## TMCC2 – Transmembrane and coiled-coil domains protein 2 in Homo sapiens [O75069]

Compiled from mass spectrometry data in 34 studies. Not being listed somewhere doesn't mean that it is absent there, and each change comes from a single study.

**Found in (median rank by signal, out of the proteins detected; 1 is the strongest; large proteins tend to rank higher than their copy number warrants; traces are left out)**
- bone marrow reticulocytes  no. 240 of 1700 (1 study)
- blood  no. 1000 of 3400 (1 study)
- pelvis bone marrow  no. 2100 of 5500 (1 study)
- platelets  no. 1900 of 3500 (3 studies, 1400 to 2100)
- blood platelets  no. 1800 of 3000 (2 studies, 1300 to 2300)
- white matter  no. 3000 of 6900 (1 study)
- bone marrow plasma cells  no. 3000 of 5900 (1 study)
- peripheral blood mononuclear cells  no. 3400 of 6500 (2 studies, 2700 to 4200)
- prefrontal cortex  no. 4100 of 8500 (1 study)
- hippocampus  no. 2900 of 4200 (1 study)
- vertebra bone marrow  no. 3400 of 5400 (1 study)
- pancreatic cancer cells  no. 3800 of 6300 (1 study)
- hippocampal graft (Homo sapiens with Mus musculus)  no. 4500 of 7600 (1 study)
- induced neurons  no. 4400 of 6700 (2 studies, 3500 to 5300)
- COR-L24 cells  no. 5200 of 8500 (1 study)
- Merkel cell carcinoma xenograft tumor (Homo sapiens with Mus musculus)  no. 6300 of 11000 (1 study)
- D283 Med cells  no. 6000 of 9600 (1 study)

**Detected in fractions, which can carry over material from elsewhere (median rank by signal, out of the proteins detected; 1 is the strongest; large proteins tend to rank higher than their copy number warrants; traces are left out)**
- retinal pigment epithelium, mitochondria-enriched fraction  no. 360 of 4100 (1 study)

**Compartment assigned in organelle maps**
- endoplasmic reticulum  iNeurons

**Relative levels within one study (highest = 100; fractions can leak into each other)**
- bone marrow reticulocytes 100, reticulocytes 1
- fractions of HEK293T cells: REEP5-positive ER membrane vesicles 100, microsomes 16, whole 5
- fractions of HEK293T cells: SEC61b-positive ER membrane vesicles 100, microsomes 21, whole 11

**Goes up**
- bone marrow (immature) reticulocytes vs circulating reticulocytes [human bone marrow reticulocytes vs human circulating reticulocytes isolated from peripheral blood]: 76× (n=4)
- polychromatophilic stage vs late basophilic stage [FACS-sorted erythroid cells from in vitro differentiation of human CD34+ hematopoietic stem and progenitor cells]: 5.4× (n=4)
- orthochromatic stage vs polychromatophilic stage [FACS-sorted erythroid cells from in vitro differentiation of human CD34+ hematopoietic stem and progenitor cells]: 19× (n=4)
- narciclasine (24 h) vs DMSO [human HMC3 microglial cells]: 2.1× (n=3)
- Torin2 (24 h) vs DMSO [human HMC3 microglial cells]: 1.9× (n=3)
- day 7 of neuronal induction vs undifferentiated iPSCs [human iPSC-derived cells carrying doxycycline-inducible NGN2, cultured feeder-free]: quantified only in Day 7 neurons (n=3)
- day 14 of neuronal induction vs undifferentiated iPSCs [human iPSC-derived cells carrying doxycycline-inducible NGN2, cultured feeder-free]: quantified only in Day 14 neurons (n=3)
- day 7 of neuronal differentiation vs undifferentiated iPSCs [human KOLF2.1J iPSCs differentiated into neurons in culture]: quantified only in day 7 (n=5)
- day 14 of neuronal differentiation vs undifferentiated iPSCs [human KOLF2.1J iPSCs differentiated into neurons in culture]: quantified only in day 14 (n=5)
- ALKAL2 with lorlatinib vs ALKAL2 alone, 24 h [human NB1 neuroblastoma cells]: 1.6× (n=2)
- doxycycline-induced CDS2 knockout vs DMSO vehicle [human OMM2.5 uveal melanoma cells expressing Cas9 with a doxycycline-inducible CDS2 sgRNA]: 1.3× (n=3)
- etoposide-resistant WERI-ETOR vs parental WERI-RB1 [human WERI-RB1 retinoblastoma cells]: 1.7× (n=5)

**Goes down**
- H1N1 (MOI 5, 5 days) vs mock infection [human iPSC-derived (KOLF2.1J) neurons differentiated for 21 days]: 1.7× (n=3)

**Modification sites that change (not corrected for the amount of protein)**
- S194 phosphorylation (O75069): 10% serum (10 min) vs untreated [human cardiac myocytes (HCM) in culture]: 2.6× lower (n=4)
- S194 phosphorylation (O75069): 10% serum (10 min) vs untreated [human ML-1 cells]: 2.4× lower (n=4)
- S224 phosphorylation (G5E963): SCF (8 min) vs untreated [human skin-derived mast cells cultured from skin]: 2.2× lower (n=3)
- S224 phosphorylation (G5E963): SCF (30 min) vs untreated [human skin-derived mast cells cultured from skin]: 2.5× lower (n=3)
- S224 phosphorylation (G5E963): SCF (8 min) vs untreated [human skin-derived mast cells cultured from foreskin tissue]: 2.2× lower (n=3)
- S224 phosphorylation (G5E963): SCF (30 min) vs untreated [human skin-derived mast cells cultured from foreskin tissue]: 2.5× lower (n=3)
- S438 phosphorylation (O75069): CRP-XL (10 µg/ml, 5 min) vs resting [washed blood platelets from healthy adult volunteers]: 1.9× lower (n=5)
- S438 phosphorylation (O75069): 1 day vs 0 min of differentiation [human pluripotent stem cells differentiating into cerebral organoids]: 1.3× higher (n=4)
- S438 phosphorylation (O75069): 4 days vs 0 min of differentiation [human pluripotent stem cells differentiating into cerebral organoids]: 2.9× higher (n=4)
- S438 phosphorylation (O75069): 8 days vs 0 min of differentiation [human pluripotent stem cells differentiating into cerebral organoids]: 4.1× higher (n=4)
- S464 phosphorylation (O75069): CRP-XL (10 µg/ml, 5 min) vs resting [washed blood platelets from healthy adult volunteers]: 2× lower (n=5)
- S464 phosphorylation (O75069): 10% serum (10 min) vs untreated [human cardiac myocytes (HCM) in culture]: 8.2× lower (n=4)
- S464 phosphorylation (O75069): orthochromatic stage vs polychromatophilic stage [FACS-sorted erythroid cells from in vitro differentiation of human CD34+ hematopoietic stem and progenitor cells]: 29× higher (n=4)
- S464 phosphorylation (O75069): 10% serum (10 min) vs untreated [human ML-1 cells]: 1.5× lower (n=4)
- S75 phosphorylation (O75069): 10% serum (10 min) vs untreated [human cardiac myocytes (HCM) in culture]: 10× lower (n=4)